== TOF2 Topoisomerase 1-associated factor 2 in Saccharomyces cerevisiae ==

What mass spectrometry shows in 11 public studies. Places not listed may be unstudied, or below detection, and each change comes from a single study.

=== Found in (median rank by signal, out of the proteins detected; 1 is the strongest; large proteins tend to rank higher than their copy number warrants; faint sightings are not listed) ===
* cultured cells	rank 2100 of 3900 (5 studies, 920 to 2700)

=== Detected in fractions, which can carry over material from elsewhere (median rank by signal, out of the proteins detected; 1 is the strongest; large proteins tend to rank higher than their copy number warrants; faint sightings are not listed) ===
* cultured cells, chromatin	rank 640 of 4300 (2 studies, 620 to 650)

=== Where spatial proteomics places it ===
* nucleus	yeast cells

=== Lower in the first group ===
* Zeocin vs untreated, in wild-type cells — chromatin fraction of alpha-factor G1-arrested Saccharomyces cerevisiae cells — 3.3-fold (n=3)

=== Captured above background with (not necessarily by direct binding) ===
* GFP-Sgt1 pull-down vs GFP alone, at 30 °C — anti-GFP pull-downs from Saccharomyces cerevisiae cells expressing GFP or GFP-Sgt1 — 2.3-fold (n=4)
* GFP-Sgt1 pull-down vs GFP alone, after heat shock at 42 °C for 30 min — anti-GFP pull-downs from Saccharomyces cerevisiae cells expressing GFP or GFP-Sgt1 — 5.9-fold (n=4)

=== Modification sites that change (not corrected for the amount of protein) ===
* S366 phosphorylation (Q02208): rim15 deletion vs wild type, both treated with rapamycin for 1 h — Saccharomyces cerevisiae cells grown in synthetic dextrose complete medium — 4.5-fold lower (n=3)
* S366 phosphorylation (Q02208): starvation vs exponential growth — Saccharomyces cerevisiae BY4741 cells — 1.8-fold lower (n=2)
* S397 phosphorylation (Q02208): rim15 deletion vs wild type, both treated with rapamycin for 1 h — Saccharomyces cerevisiae cells grown in synthetic dextrose complete medium — 2.5-fold higher (n=3)
* T662 phosphorylation (Q02208): rim15 deletion vs wild type, both treated with rapamycin for 1 h — Saccharomyces cerevisiae cells grown in synthetic dextrose complete medium — 2.1-fold lower (n=3)
* T662 phosphorylation (Q02208): nitrogen starvation vs exponential growth, wild type — Saccharomyces cerevisiae wild-type cells grown in synthetic dextrose complete medium — 1.5-fold lower (n=6)